Schizosaccharomyces pombe SPAC227.05 (Probable prefoldin subunit 4)

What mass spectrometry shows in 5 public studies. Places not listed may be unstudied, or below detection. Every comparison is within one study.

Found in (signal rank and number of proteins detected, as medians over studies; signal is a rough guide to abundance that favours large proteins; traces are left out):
- cultured cells	#1400 of 2400 (3 studies, 950 to 1900)

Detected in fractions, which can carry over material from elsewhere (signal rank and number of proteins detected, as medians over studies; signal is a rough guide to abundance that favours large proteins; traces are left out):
- cultured cells, culture medium	#750 of 2800 (1 study)

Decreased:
- phosphate-free medium for 8 h vs before starvation [Schizosaccharomyces pombe whole-cell lysates]: 1.4x
- phosphate-free medium for 12 h vs before starvation [Schizosaccharomyces pombe whole-cell lysates]: 1.4x
- phosphate-free medium for 24 h vs before starvation [Schizosaccharomyces pombe whole-cell lysates]: 1.4x
- phosphate starvation for 12 h vs phosphate-replete medium [culture medium of Schizosaccharomyces pombe cells grown in defined synthetic medium for 12 h]: 1.8x (n=3)